GBA1 E326K variant versus wild-type human iPSC-derived microglia: glucosylceramides and glucosylsphingosine

The GBA1 E326K variant raises Parkinson's disease risk without causing Gaucher disease. The study reports that it lowers lysosomal glucocerebrosidase (GCase) activity by weakening the enzyme's binding to LIMP2, the receptor that carries it to lysosomes. Contrary to its usual view as a mild variant, the study also reports that it disturbs Parkinson's-relevant lysosomal and mitochondrial pathways more than severe Gaucher-linked loss of GCase. Microglia-like cells derived from iPSCs carrying E326K were compared with wild-type cells using a targeted assay for GCase substrates and related hexosylceramides.

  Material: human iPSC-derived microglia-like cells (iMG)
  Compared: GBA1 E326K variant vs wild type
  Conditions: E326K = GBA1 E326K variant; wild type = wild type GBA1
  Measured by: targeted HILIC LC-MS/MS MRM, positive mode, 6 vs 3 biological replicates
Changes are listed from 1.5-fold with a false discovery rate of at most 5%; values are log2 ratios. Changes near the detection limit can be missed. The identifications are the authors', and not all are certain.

Of 11 compounds compared, 5 were higher and none lower in “E326K” than in “wild type”.

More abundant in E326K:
metabolite	log2_ratio	replicates_agreeing
Glucosylsphingosine	+2.7	6/6
GlcCer 18:2;O2/22:0	+2.2	6/6
GlcCer 18:1;O2/22:1	+1.1	6/6
GlcCer 18:1;O2/18:0	+1.0	6/6
HexCer 18:1;O2/16:0	+0.9	6/6

Glucosylsphingosine and several glucosylceramide species are higher in the variant cells, which fits reduced breakdown of GCase substrates in the lysosome. The rises are moderate, consistent with a partial rather than complete loss of enzyme activity.